Title: Protein abundance in whole mouse liver lysates from wild-type, control and liver-specific Atg9a knockout mice (rows 1–391 of 2737)

Whole-liver lysates were taken from mice lacking Atg9a in the liver, made with a Cre-lox system, and from wild-type and control mice. The samples were analysed by label-free mass spectrometry and pooled here across genotypes. ATG9A is the only transmembrane protein of the core autophagy machinery and acts as a lipid scramblase. Its loss in the liver causes hepatomegaly and lipid droplet accumulation.

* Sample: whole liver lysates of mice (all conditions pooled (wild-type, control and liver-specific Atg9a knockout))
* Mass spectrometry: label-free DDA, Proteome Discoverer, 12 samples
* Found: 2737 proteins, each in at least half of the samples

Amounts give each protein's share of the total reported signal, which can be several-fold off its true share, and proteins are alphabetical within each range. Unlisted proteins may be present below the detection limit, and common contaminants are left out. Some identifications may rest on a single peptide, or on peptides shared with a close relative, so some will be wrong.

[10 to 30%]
gene name	accession
Cps1	Q8C196

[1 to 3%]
symbol	accession
Adh1	P00329
Ahcy	P50247
Alb	P07724
Aldh1l1	Q8R0Y6
Aldob	Q91Y97
Ass1	P16460
Atp5f1a	Q03265
Atp5f1b	P56480
Bhmt	O35490
Cat	P24270
Eef1a1	P10126

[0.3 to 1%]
symbol	accession
Acaa2	Q8BWT1
Acox1	Q9R0H0
Acsl1	P41216
Akr1c6	P70694
Aldh1a1	P24549
Aldh2	P47738
Aldh4a1	Q8CHT0
Aldh6a1	Q9EQ20
Aldh7a1	Q9DBF1
Arg1	Q61176
Asl	Q91YI0
Ca3	P16015
Calr	P14211
Ces1d	Q8VCT4
Dmgdh	Q9DBT9
Eef2	P58252
Eno1	P17182
Ephx2	P34914
Fabp1	P12710
Fah	P35505
Fasn	P19096
Fbp1	Q9QXD6
Gapdh	P16858
Glud1	P26443
Glul	P15105
Got2	P05202
Gsta3	P30115
Gstm1	P10649
Gstp1	P19157
Hadha	Q8BMS1
Hmgcs2	P54869
Hpd	P49429
Hsp90ab1	P11499
Hsp90b1	P08113
Hspa5	P20029
Hspa8	P63017
Hspa9	P38647
Hspd1	P63038
Idh1	O88844
Otc	P11725
P4hb	P09103
Pc	Q05920
Pgk1	P09411
Pgm1	Q9D0F9
Prdx1	P35700
Rgn	Q64374
Sardh	Q99LB7
Scp2	P32020
Sod1	P08228
Sord	Q64442
Tkfc	Q8VC30
Tkt	P40142
Uroc1	Q8VC12

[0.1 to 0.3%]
symbol	accession
Aass	Q99K67
Abat	P61922
Acadl	P51174
Acadm	P45952
Acads	Q07417
Acadvl	P50544
Acat1	Q8QZT1
Acat2	Q8CAY6
Acly	Q91V92
Aco1	P28271
Aco2	Q99KI0
Acsf2	Q8VCW8
Acsm1	Q91VA0
Adh5	P28474
Adk	P55264
Akr1a1	Q9JII6
Aldh1b1	Q9CZS1
Aldh8a1	Q8BH00
Aldh9a1	Q9JLJ2
Anxa6	P14824
Aox3	G3X982
C3	P01027
Ces1f	Q91WU0
Ces3a	Q63880
Chdh	Q8BJ64
Cltc	Q68FD5
Cth	Q8VCN5
Cyb5a	P56395
Cyp2c29	Q64458
Cyp2d26	Q8CIM7
Cyp2e1	Q05421
Cyp2f2	P33267
Ddt	O35215
Dpys	Q9EQF5
Echs1	Q8BH95
Ehhadh	Q9DBM2
Ephx1	Q9D379
Etfa	Q99LC5
Etfb	Q9DCW4
Etfdh	Q921G7
Fh	P97807
Fmo1	P50285
Fmo5	P97872
Ftcd	Q91XD4
Gbe1	Q9D6Y9
Gcdh	Q60759
Glo1	Q9CPU0
Gnmt	Q9QXF8
Got1	P05201
Gpi	P06745
Gpt	Q8QZR5
Gpx1	P11352
Gstz1	Q9WVL0
Haao	Q78JT3
Hacl1	Q9QXE0
Hadh	Q61425
Hadhb	Q99JY0
Hal	P35492
Hgd	O09173
Hsd11b1	P50172
Hsd17b4	P51660
Hsp90aa1	P07901
Hyou1	Q9JKR6
Idh2	P54071
Inmt	P40936
Iqgap2	Q3UQ44
Ivd	Q9JHI5
Lap3	Q9CPY7
Ldha	P06151
Maob	Q8BW75
Mat1a	Q91X83
Mdh1	P14152
Mdh2	P08249
Me1	P06801
Mgst1	Q91VS7
Mri1	Q9CQT1
Mthfd1	Q922D8
Mttp	O08601
Ndrg2	Q9QYG0
Nqo1	Q64669
Oat	P29758
Pah	P16331
Pcca	Q91ZA3
Pdia3	P27773
Pdia4	P08003
Pklr	P53657
Por	P37040
Ppia	P17742
Prdx6	O08709
Pygl	Q9ET01
Pzp	Q61838
Rida	P52760
Sdha	Q8K2B3
Sec14l2	Q99J08
Shmt1	P50431
Shmt2	Q9CZN7
Slc25a13	Q9QXX4
Slc25a5	P51881
Slc27a2	O35488
Sucla2	Q9Z2I9
Suclg2	Q9Z2I8
Tf	Q921I1
Tpi1	P17751
Tst	P52196
Ugdh	O70475
Ugp2	Q91ZJ5
Ugt1a1	Q63886
Ugt2b17	P17717
Uox	P25688
Uqcrc1	Q9CZ13
Uqcrc2	Q9DB77
Vcp	Q01853

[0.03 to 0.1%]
symbol	accession
Aadac	Q99PG0
Aars1	Q8BGQ7
Abcd3	P55096
Abhd14b	Q8VCR7
Acox2	Q9QXD1
Acsl5	Q8JZR0
Acss2	Q9QXG4
Agmat	A2AS89
Agxt	O35423
Agxt2	Q3UEG6
Aifm1	Q9Z0X1
Ak2	Q9WTP6
Ak3	Q9WTP7
Akr1c13	Q8VC28
Akr1d1	Q8VCX1
Akr7a2	Q8CG76
Alad	P10518
Aldh1a7	O35945
Aldh3a2	P47740
Amdhd1	Q9DBA8
Anxa5	P48036
Apoa1	Q00623
Apoe	P08226
Aspdh	Q9DCQ2
Atp1a1	Q8VDN2
Atp5f1c	Q91VR2
Atp5f1d	Q9D3D9
Atp5pb	Q9CQQ7
Atp5pd	Q9DCX2
Atp5po	Q9DB20
Baat	Q91X34
Bdh1	Q80XN0
Blvrb	Q923D2
Bphl	Q8R164
Bpnt1	Q9Z0S1
Cand1	Q6ZQ38
Canx	P35564
Cbr1	P48758
Cbs	Q91WT9
Cct2	P80314
Cct3	P80318
Cct4	P80315
Cct5	P80316
Cct8	P42932
Ces1	Q8VCC2
Ces2a	Q8QZR3
Ces2c	Q91WG0
Ces2e	Q8BK48
Ces3b	Q8VCU1
Cndp2	Q9D1A2
Comt	O88587
Copa	Q8CIE6
Copb1	Q9JIF7
Copb2	O55029
Cox4i1	P19783
Cpt1a	P97742
Cpt2	P52825
Crot	Q9DC50
Cryz	P47199
Cs	Q9CZU6
Csad	Q9DBE0
Cyb5r3	Q9DCN2
Cyc1	Q9D0M3
Cyp1a2	P00186
Cyp27a1	Q9DBG1
Cyp2a12	P56593
Cyp2c40	P56657
Cyp2c54	Q6XVG2
Cyp2d10	P24456
Cyp2d9	P11714
Cyp3a11	Q64459
Dars1	Q922B2
Dbi	P31786
Dbt	P53395
Ddc	O88533
Decr1	Q9CQ62
Dlat	Q8BMF4
Dld	O08749
Dlst	Q9D2G2
Dpyd	Q8CHR6
Dync1h1	Q9JHU4
Eci1	P42125
Eef1d	P57776
Eef1g	Q9D8N0
Eif4a1	P60843
Eprs1	Q8CGC7
Esd	Q9R0P3
Fmo3	P97501
Fth1	P09528
Ftl1	P29391
Ganab	Q8BHN3
Gclc	P97494
Gdi2	Q61598
Gldc	Q91W43
Gls2	Q571F8
Glyat	Q91XE0
Gpd1	P13707
Grhpr	Q91Z53
Gsta4	P24472
Gstk1	Q9DCM2
Gstm3	P19639
Gstt1	Q64471
Gulo	P58710
H6pd	Q8CFX1
Hagh	Q99KB8
Hdlbp	Q8VDJ3
Hibadh	Q99L13
Hoga1	Q9DCU9
Hsd17b10	O08756
Hspa4	Q61316
Hspe1	Q64433
Immt	Q8CAQ8
Kmo	Q91WN4
Kyat3	Q71RI9
Lcp1	Q61233
Lonp1	Q8CGK3
Lrpprc	Q6PB66
Lta4h	P24527
Mccc1	Q99MR8
Mccc2	Q3ULD5
Mmut	P16332
Mpc1	P63030
Mtarc2	Q922Q1
Mtco2	P00405
Mug1	P28665
Mvp	Q9EQK5
Myh9	Q8VDD5
Ndufs1	Q91VD9
Ndufv1	Q91YT0
Nipsnap1	O55125
Nme2	Q01768
Ogdh	Q60597
Oplah	Q8K010
Pa2g4	P50580
Pabpc1	P29341
Papss2	O88428
Park7	Q99LX0
Pbld1	Q9DCG6
Pccb	Q99MN9
Pck1	Q9Z2V4
Pdha1	P35486
Pdia6	Q922R8
Pebp1	P70296
Pecr	Q99MZ7
Pfn1	P62962
Pgam1	Q9DBJ1
Pgd	Q9DCD0
Pgrmc1	O55022
Phb1	P67778
Phb2	O35129
Pipox	Q9D826
Pnp	P23492
Pon1	P52430
Ppa1	Q9D819
Ppib	P24369
Prdx5	P99029
Prodh	Q9WU79
Psmc2	P46471
Psmd1	Q3TXS7
Psmd11	Q8BG32
Psmd2	Q8VDM4
Psmd3	P14685
Q91V76	Q91V76
Qdpr	Q8BVI4
Qprt	Q91X91
Rdh7	O88451
Rdx	P26043
Rpl4	Q9D8E6
Rpl6	P47911
Rplp0	P14869
Rpn1	Q91YQ5
Rps3	P62908
Rps4x	P62702
Rps9	Q6ZWN5
Rpsa	P14206
Rrbp1	Q99PL5
Sdhb	Q9CQA3
Sds	Q8VBT2
Sec14l4	Q8R0F9
Sec31a	Q3UPL0
Selenbp1	P17563
Selenbp2	Q63836
Sephs2	P97364
Serpina3k	P07759
Slc25a15	Q9WVD5
Slc25a20	Q9Z2Z6
Slc25a3	Q8VEM8
Slc27a5	Q4LDG0
Snd1	Q78PY7
Sod2	P09671
Stip1	Q60864
Suclg1	Q9WUM5
Sult1a1	P52840
Sult1d1	Q3UZZ6
Suox	Q8R086
Taldo1	Q93092
Tars1	Q9D0R2
Tcp1	P11983
Tgm2	P21981
Tln1	P26039
Tmt1b	Q9DD20
Trap1	Q9CQN1
Ttc38	A3KMP2
Tufm	Q8BFR5
Txn	P10639
Uba1	Q02053
Uba52	P62984
Ugt2a3	Q8BWQ1
Vars1	Q9Z1Q9
Vdac1	Q60932
Vwa8	Q8CC88
Xdh	Q00519
Ywhae	P62259
Ywhaz	P63101

Urea-cycle enzymes are prominent. Carbamoyl-phosphate synthase 1 and argininosuccinate synthase lead the list, and arginase-1, argininosuccinate lyase and ornithine transcarbamylase also rank high. Methyl-group and one-carbon enzymes (Bhmt, Ahcy, Aldh1l1) sit alongside them, a pattern typical of hepatocytes. Values are each protein's share of total intensity, not absolute amounts. The pool includes knockout livers with altered lipid metabolism.